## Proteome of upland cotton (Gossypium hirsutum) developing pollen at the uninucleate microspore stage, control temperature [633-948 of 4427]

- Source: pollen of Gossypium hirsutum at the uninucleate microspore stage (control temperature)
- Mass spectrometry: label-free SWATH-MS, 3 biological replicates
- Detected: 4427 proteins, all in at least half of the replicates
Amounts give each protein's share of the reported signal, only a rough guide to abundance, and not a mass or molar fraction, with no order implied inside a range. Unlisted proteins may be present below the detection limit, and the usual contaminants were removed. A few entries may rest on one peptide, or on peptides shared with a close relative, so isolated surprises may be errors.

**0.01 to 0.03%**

| gene or accession | protein |
| --- | --- |
| A0A1U8HXC8 |  |
| A0A1U8I191 |  |
| A0A1U8I4U3 |  |
| A0A1U8IFW5 |  |
| A0A1U8IKN9 |  |
| A0A1U8JB23 |  |
| A0A1U8JBY0 |  |
| A0A1U8JDF8 |  |
| A0A1U8JDM2 |  |
| A0A1U8JQF1 |  |
| A0A1U8K204 |  |
| A0A1U8KBU4 |  |
| A0A1U8KFL0 |  |
| A0A1U8KQB3 |  |
| A0A1U8KRA6 |  |
| A0A1U8LB79 |  |
| A0A1U8LI54 |  |
| A0A1U8M1Q9 |  |
| A0A1U8M5T3 |  |
| A0A1U8MVA2 |  |
| A0A1U8N0R3 |  |
| A0A1U8N6C2 |  |
| A0A1U8N6U4 |  |
| A0A1U8NFI0 |  |
| A0A1U8NFU0 |  |
| A0A1U8NIY7 |  |
| A0A1U8NYH8 |  |
| A0A1U8PJ06 |  |
| A0A385CI31 |  |
| AHAS | Acetolactate synthase |
| atpA | ATP synthase subunit alpha, chloroplastic |
| CAD1 | Cinnamyl alcohol dehydrogenase |
| E7CQZ7 | MFP |
| GhCAP | Adenylyl cyclase-associated protein |
| GOX | (S)-2-hydroxy-acid oxidase |
| GRPL2 | UDP-arabinopyranose mutase |
| H2D5S4 | Aspartate aminotransferase |
| LMWHSP6 | 17.6 kDa class I heat shock protein 2-like |
| LOC107886024 | Universal stress protein PHOS34 |
| LOC107886182 | Ribonuclease |
| LOC107886328 | Probable methyltransferase At1g27930 |
| LOC107886475 | ATP citrate synthase |
| LOC107886581 | Uncharacterized protein At4g28440 |
| LOC107887050 | phosphopyruvate hydratase |
| LOC107887089 | Uncharacterized protein LOC107887089 |
| LOC107887435 | 14-3-3 protein 6 |
| LOC107888813 | 60S ribosomal protein L6 |
| LOC107888858 | Sulfite oxidase |
| LOC107888983 | Plastid-lipid-associated protein, chloroplastic |
| LOC107889047 | Acetylornithine aminotransferase, mitochondrial |
| LOC107889132 | MAR-binding filament-like protein 1-1 isoform X1 |
| LOC107889147 | Topless-related protein 1 isoform X2 |
| LOC107889178 | N-carbamoylputrescine amidase |
| LOC107889230 | DnaJ protein homolog |
| LOC107889268 | Protein groES |
| LOC107889605 | low-specificity L-threonine aldolase |
| LOC107890499 | Methylenetetrahydrofolate reductase |
| LOC107890510 | Protein transport protein SEC23 |
| LOC107890563 | Cytochrome b5 |
| LOC107890952 | Acyl-coenzyme A oxidase 4, peroxisomal |
| LOC107891263 | CDK5RAP3-like protein isoform X2 |
| LOC107891439 | RNA-binding protein Y14 |
| LOC107891511 | NADH dehydrogenase [ubiquinone] 1 alpha subcomplex subunit 12 |
| LOC107891513 | Tryptophan--tRNA ligase, cytoplasmic |
| LOC107891859 | Peroxisomal fatty acid beta-oxidation multifunctional protein MFP2 isoform X1 |
| LOC107891860 | protein-synthesizing GTPase |
| LOC107892181 | Cytochrome c1-2, heme protein, mitochondrial isoform X1 |
| LOC107892251 | Heterogeneous nuclear ribonucleoprotein 1 isoform X1 |
| LOC107892382 | Biotin carboxyl carrier protein of acetyl-CoA carboxylase |
| LOC107893224 | PITH domain-containing protein At3g04780 |
| LOC107893231 | Calreticulin |
| LOC107893403 | 40S ribosomal protein S14-3 |
| LOC107893894 | Uncharacterized protein isoform X1 |
| LOC107894240 | non-specific serine/threonine protein kinase |
| LOC107894362 | Mitochondrial Rho GTPase |
| LOC107895299 | Universal stress protein PHOS32 |
| LOC107896529 | Phospho-2-dehydro-3-deoxyheptonate aldolase |
| LOC107897060 | Bis(5'-adenosyl)-triphosphatase |
| LOC107897068 | Malate dehydrogenase |
| LOC107897078 | UPF0587 protein C1orf123 homolog |
| LOC107897244 | Heat shock 70 kDa protein 14 |
| LOC107897277 | Signal recognition particle 54 kDa protein |
| LOC107897777 | Glutathione S-transferase DHAR2 |
| LOC107897861 | Glutaredoxin-C4 |
| LOC107898405 | inositol-3-phosphate synthase |
| LOC107898536 | Ubiquitin domain-containing protein DSK2a isoform X1 |
| LOC107898581 | Annexin |
| LOC107898667 | 6,7-dimethyl-8-ribityllumazine synthase |
| LOC107898789 | GTP cyclohydrolase II |
| LOC107898951 | Thioredoxin 1 |
| LOC107899178 | Bifunctional TH2 protein, mitochondrial |
| LOC107899179 | GDSL esterase/lipase LTL1 |
| LOC107899349 | Universal stress protein PHOS32 |
| LOC107899582 | Importin subunit beta-1-like |
| LOC107899636 | 29 kDa ribonucleoprotein A, chloroplastic-like |
| LOC107900399 | Haloacid dehalogenase-like hydrolase domain-containing protein 3 |
| LOC107900564 | LOW QUALITY PROTEIN: very-long-chain aldehyde decarbonylase CER1 |
| LOC107900603 | aldehyde dehydrogenase (NAD(+)) |
| LOC107900620 | NADH:ubiquinone reductase (non-electrogenic) |
| LOC107901582 | 40S ribosomal protein S12 |
| LOC107901787 | beta-glucosidase |
| LOC107901816 | Vesicle-fusing ATPase |
| LOC107902047 | Calmodulin-7 |
| LOC107902197 | Sulfotransferase |
| LOC107903432 | 40S ribosomal protein S8 |
| LOC107903514 | NAD(P)H dehydrogenase (quinone) |
| LOC107903807 | Fructose-bisphosphate aldolase |
| LOC107903816 | Elongation factor 2 |
| LOC107903821 | Eukaryotic translation initiation factor 3 subunit H |
| LOC107904061 | Mitochondrial outer membrane protein porin of 36 kDa |
| LOC107904077 | Adenosine kinase |
| LOC107904379 | DnaJ protein homolog |
| LOC107904438 | Uroporphyrinogen decarboxylase |
| LOC107904452 | superoxide dismutase |
| LOC107905715 | Outer envelope pore protein 21, chloroplastic |
| LOC107905795 | PHD finger protein ALFIN-LIKE |
| LOC107906513 | Pyridoxal 5'-phosphate synthase-like subunit PDX1.2 |
| LOC107906743 | Proteasome subunit alpha type |
| LOC107906839 | Stromal cell-derived factor 2-like protein |
| LOC107906851 | Aspartate aminotransferase |
| LOC107908200 | Hexosyltransferase |
| LOC107908662 | Glycine-rich protein 2 |
| LOC107908705 | monodehydroascorbate reductase (NADH) |
| LOC107908922 | Coiled-coil-helix-coiled-coil-helix domain-containing protein 10, mitochondrial |
| LOC107908997 | Pyruvate kinase |
| LOC107909608 | Pyruvate dehydrogenase E1 component subunit alpha |
| LOC107909843 | Uncharacterized protein LOC107909843 |
| LOC107910232 | Probable enoyl-CoA hydratase 1, peroxisomal |
| LOC107910462 | 60S ribosomal protein L3 |
| LOC107910542 | Peptidyl-prolyl cis-trans isomerase |
| LOC107911628 | Ras-related protein Rab11A |
| LOC107911691 | Glucosidase II subunit alpha |
| LOC107912651 | coproporphyrinogen oxidase |
| LOC107912664 | 3-hydroxyisobutyryl-CoA hydrolase |
| LOC107912887 | Conserved oligomeric Golgi complex subunit 2 |
| LOC107913432 | Gamma carbonic anhydrase-like 1, mitochondrial |
| LOC107913586 | 26S proteasome regulatory subunit 4 homolog B |
| LOC107913777 | Urease accessory protein G |
| LOC107914032 | Arginase 1, mitochondrial |
| LOC107914223 | Pentatricopeptide repeat-containing protein At4g35850, mitochondrial |
| LOC107914252 | protein-serine/threonine phosphatase |
| LOC107914625 | Membrane-associated 30 kDa protein, chloroplastic isoform X2 |
| LOC107915088 | Major pollen allergen Bet v 1-E |
| LOC107915704 | Short-chain dehydrogenase/reductase |
| LOC107915794 | Glycine-rich RNA-binding protein RZ1C |
| LOC107916112 | procollagen-proline 4-dioxygenase |
| LOC107916292 | Aminoacyl tRNA synthase complex-interacting multifunctional protein 1 isoform X1 |
| LOC107916823 | Protein decapping 5 |
| LOC107917815 | NAD(P)H dehydrogenase (quinone) |
| LOC107917884 | Nuclear-pore anchor isoform X2 |
| LOC107917934 | argininosuccinate lyase |
| LOC107918283 | Uncharacterized protein LOC107918283 |
| LOC107918537 | 40S ribosomal protein S24 |
| LOC107919778 | Elongation factor 2 |
| LOC107920144 | RNA helicase |
| LOC107920178 | Aspartic proteinase A1 |
| LOC107920217 | Single-stranded DNA-binding protein WHY1, chloroplastic isoform X3 |
| LOC107921978 | glycerophosphodiester phosphodiesterase |
| LOC107922010 | Heat shock cognate protein 80 |
| LOC107922018 | serine--tRNA ligase |
| LOC107922460 | Localized to the inner membrane of the chloroplast-like |
| LOC107922621 | Protein TIC 22, chloroplastic |
| LOC107922725 | Anamorsin homolog |
| LOC107923501 | Villin-3 isoform X3 |
| LOC107924006 | Heat shock 70 kDa protein 17 |
| LOC107924026 | Glyceraldehyde-3-phosphate dehydrogenase |
| LOC107924125 | DnaJ protein ERDJ3B |
| LOC107924312 | Nuclear transport factor 2 isoform X2 |
| LOC107924335 | Imidazole glycerol phosphate synthase hisHF |
| LOC107924713 | Chaperonin CPN60-2, mitochondrial isoform X2 |
| LOC107925008 | Probable cinnamyl alcohol dehydrogenase 9 isoform X2 |
| LOC107925141 | Apoptosis inhibitor 5-like protein API5 |
| LOC107925874 | Eukaryotic translation initiation factor 3 subunit E |
| LOC107926034 | 40S ribosomal protein S17 |
| LOC107926100 | 2-methylene-furan-3-one reductase |
| LOC107926280 | RNA-binding KH domain-containing protein PEPPER isoform X1 |
| LOC107926289 | Ubiquitin carboxyl-terminal hydrolase |
| LOC107926297 | Non-haem dioxygenase N-terminal domain-containing protein |
| LOC107926550 | Alpha-soluble NSF attachment protein |
| LOC107926703 | ribulose-phosphate 3-epimerase |
| LOC107926760 | AT-hook motif nuclear-localized protein |
| LOC107927259 | Eukaryotic translation initiation factor 3 subunit A |
| LOC107927269 | 60S ribosomal protein L18-2 |
| LOC107927982 | L-ascorbate peroxidase |
| LOC107927986 | EF-hand domain-containing protein |
| LOC107927987 | Probable carboxylesterase 12 |
| LOC107927999 | SH3 domain-containing protein 2 isoform X2 |
| LOC107928399 | 2,4-dienoyl-CoA reductase [(3E)-enoyl-CoA-producing] |
| LOC107928405 | SKP1-like protein |
| LOC107928430 | Sm-like protein LSM36B |
| LOC107928882 | RNA helicase |
| LOC107928954 | Beta-ureidopropionase |
| LOC107929173 | Acyl carrier protein |
| LOC107929407 | Upstream activation factor subunit UAF30 |
| LOC107929447 | ABC transporter E family member 2 |
| LOC107929572 | 6-phosphogluconolactonase |
| LOC107930062 | Anthocyanidin synthase |
| LOC107930150 | NPL4-like protein 1 |
| LOC107930823 | aspartate--tRNA ligase |
| LOC107930929 | Stress-related protein-like |
| LOC107931188 | ER membrane protein complex subunit 8/9 homolog |
| LOC107931298 | FAM10 family protein At4g22670 isoform X2 |
| LOC107931504 | Dihydrolipoamide acetyltransferase component of pyruvate dehydrogenase complex |
| LOC107931601 | hydroxyacylglutathione hydrolase |
| LOC107932262 | Germin-like protein |
| LOC107932416 | 40S ribosomal protein S14-2 |
| LOC107932508 | Beta-galactosidase |
| LOC107932862 | oligopeptidase A |
| LOC107933089 | ATP-dependent zinc metalloprotease FTSH 2, chloroplastic |
| LOC107933236 | Probable acyl-CoA dehydrogenase IBR3 isoform X1 |
| LOC107933295 | Biotin carboxyl carrier protein of acetyl-CoA carboxylase 2, chloroplastic isoform X1 |
| LOC107933382 | Anthranilate phosphoribosyltransferase |
| LOC107934016 | Glyoxylate/succinic semialdehyde reductase 1 |
| LOC107934145 | Cyclase-like protein 2 |
| LOC107934172 | Deaminated glutathione amidase, chloroplastic/cytosolic |
| LOC107934288 | Eukaryotic translation initiation factor 3 subunit D |
| LOC107934796 | ATP synthase subunit O, mitochondrial |
| LOC107935273 | Lysosomal Pro-X carboxypeptidase |
| LOC107935447 | Peptidyl-prolyl cis-trans isomerase E |
| LOC107935612 | phosphopyruvate hydratase |
| LOC107935704 | DNA sliding clamp PCNA |
| LOC107936148 | Prefoldin subunit 3 |
| LOC107936421 | Eukaryotic translation initiation factor 2 subunit alpha homolog |
| LOC107936466 | Heat shock protein 90-5, chloroplastic isoform X1 |
| LOC107936474 | Tryptophan synthase alpha chain isoform X1 |
| LOC107937079 | ERBB-3 BINDING PROTEIN 1 |
| LOC107937317 | Complex III subunit II |
| LOC107937568 | CCT-beta |
| LOC107937572 | L-ascorbate oxidase homolog |
| LOC107937928 | Serine/arginine-rich splicing factor RSZ22 |
| LOC107938130 | Endoplasmin homolog |
| LOC107938235 | L-ascorbate oxidase homolog |
| LOC107938267 | NADH dehydrogenase [ubiquinone] flavoprotein 1, mitochondrial |
| LOC107938690 | Protein CDI |
| LOC107938788 | Histone H2A |
| LOC107939005 | Protein disulfide-isomerase |
| LOC107939223 | Pinin |
| LOC107939473 | Splicing factor 3B subunit 6-like protein |
| LOC107939646 | Histone H2A |
| LOC107939699 | Ubiquitin carboxyl-terminal hydrolase |
| LOC107939903 | Ubiquitin carboxyl-terminal hydrolase |
| LOC107940253 | TOM1-like protein 1 |
| LOC107940452 | Flavonol synthase/flavanone 3-hydroxylase |
| LOC107940966 | Aspartate aminotransferase-like |
| LOC107941819 | Elongation factor P isoform X1 |
| LOC107941895 | Cathepsin B-like protease 3 isoform X2 |
| LOC107942432 | diaminopimelate decarboxylase |
| LOC107942735 | Sm protein F |
| LOC107943081 | phenylalanine--tRNA ligase |
| LOC107943566 | Glycine-rich RNA-binding protein 2, mitochondrial |
| LOC107943904 | Small ubiquitin-related modifier |
| LOC107943924 | 14-3-3-like protein |
| LOC107943944 | transaldolase |
| LOC107944317 | Nuclear transcription factor Y subunit C-1 |
| LOC107944433 | Protein SGT1 homolog |
| LOC107945041 | Translocase of chloroplast 120, chloroplastic |
| LOC107945142 | D-3-phosphoglycerate dehydrogenase |
| LOC107945654 | Phosphomannomutase |
| LOC107945922 | Germin-like protein |
| LOC107946174 | ADP/ATP translocase |
| LOC107946222 | Uncharacterized protein At4g28440 |
| LOC107946561 | beta-aspartyl-peptidase |
| LOC107947000 | Plant UBX domain-containing protein 8 |
| LOC107947067 | non-specific serine/threonine protein kinase |
| LOC107947149 | SKP1-like protein |
| LOC107947330 | Pyruvate kinase |
| LOC107948790 | E2 ubiquitin-conjugating enzyme |
| LOC107948871 | Protein SLOW GREEN 1, chloroplastic |
| LOC107949690 | Glutamate dehydrogenase |
| LOC107949839 | Delta-1-pyrroline-5-carboxylate dehydrogenase 12A1, mitochondrial |
| LOC107950386 | Apoptotic chromatin condensation inducer in the nucleus-like |
| LOC107950454 | Chaperone protein dnaJ A6, chloroplastic |
| LOC107950511 | Malate dehydrogenase |
| LOC107950584 | Protein BOLA2-like |
| LOC107951102 | DNA repair RAD52-like protein 1, mitochondrial |
| LOC107951697 | ATP-dependent 6-phosphofructokinase |
| LOC107951835 | ER membrane protein complex subunit 10 |
| LOC107951997 | Nuclear pore complex protein NUP50A-like |
| LOC107952845 | UDP-arabinopyranose mutase |
| LOC107953489 | Protein SPIRAL1-like 3 |
| LOC107953595 | Calnexin homolog |
| LOC107954295 | Protein RETICULATA-RELATED 4, chloroplastic |
| LOC107954560 | Uncharacterized protein |
| LOC107954838 | 6-phosphogluconate dehydrogenase, decarboxylating |
| LOC107955772 | Serine/threonine-protein phosphatase 4 regulatory subunit 2 isoform X1 |
| LOC107957395 | S12 |
| LOC107958106 | 26S proteasome non-ATPase regulatory subunit 14 homolog |
| LOC107958236 | sulfate adenylyltransferase |
| LOC107958296 | Plant UBX domain-containing protein 4 |
| LOC107958483 | Uncharacterized protein |
| LOC107958694 | Mitochondrial amidoxime reducing component 2 |
| LOC107958770 | threonine synthase |
| LOC107958825 | Eukaryotic translation initiation factor 3 subunit K |
| LOC107959328 | Selenoprotein O |
| LOC107959679 | V-type proton ATPase subunit D-like |
| LOC107959722 | ribose-phosphate diphosphokinase |
| LOC107959878 | 2-oxoglutarate dehydrogenase, mitochondrial |
| LOC107960000 | Clathrin light chain |
| LOC107960051 | anthranilate synthase |
| LOC107960344 | Malic enzyme |
| LOC107960419 | phosphopantothenoylcysteine decarboxylase |
| LOC107961664 | Leucine aminopeptidase 1 |
| LOC107961671 | Protein LSM12 homolog |
| LOC107961684 | Chaperone protein ClpB4, mitochondrial isoform X1 |
| LOC107961968 | Probable dolichyl-diphosphooligosaccharide--protein glycosyltransferase subunit 3B |
| LOC107962663 | Tubulin-specific chaperone A |
| LOC107962707 | Acid phosphatase 1 |
| LOC107962858 | Translation machinery-associated protein 22 |
| LOC107962876 | Glycine cleavage system P protein |
| LOC107963722 | NADH-ubiquinone oxidoreductase 20.9 kDa subunit |
| LOC107963915 | Lactoylglutathione lyase |
| Q6DXU0 | Putative GTP-binding protein |
| Q7XAS4 | Transaldolase |
| Q9AXG0 | Ribulose bisphosphate carboxylase/oxygenase activase, chloroplastic |
| TUA8 | Tubulin alpha chain |
| UBQ7 | Ubiquitin extension protein |